== Putative thioesterase (PA14_68490), Pseudomonas aeruginosa ==

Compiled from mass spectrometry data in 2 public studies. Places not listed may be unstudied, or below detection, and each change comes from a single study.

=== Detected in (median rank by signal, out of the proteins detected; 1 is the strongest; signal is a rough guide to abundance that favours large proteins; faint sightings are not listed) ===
- pellicle biofilm — no. 1000 of 1800 (1 study)

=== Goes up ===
- transition to carbon starvation (immediately after switch) vs 48 h nitrogen starvation — Pseudomonas aeruginosa UCBPP-PA14 cells in MOPS minimal medium — 2.9x (n=4)
- 24 h carbon starvation (after nitrogen starvation) vs 48 h nitrogen starvation — Pseudomonas aeruginosa UCBPP-PA14 cells in MOPS minimal medium — 3.3x (n=4)

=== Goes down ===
- nutrient-replete growth vs 48 h nitrogen starvation — Pseudomonas aeruginosa UCBPP-PA14 cells in MOPS minimal medium — 2.5x (n=4)